**Pseudomonas aeruginosa PA14_25210 (Probable S-methyl-5-thioinosine phosphorylase)**

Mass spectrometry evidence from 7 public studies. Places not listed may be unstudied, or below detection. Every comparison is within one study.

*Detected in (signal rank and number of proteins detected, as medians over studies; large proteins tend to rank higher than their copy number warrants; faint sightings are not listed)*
pellicle biofilm: rank 300 of 1800 (1 study)
cultured cells: rank 830 of 2600 (7 studies, 540 to 1500)

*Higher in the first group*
Pseudomonas aeruginosa PA14 cells grown in metal-replete chemically defined medium; 10 µM calprotectin vs untreated: 1.6-fold (n=5)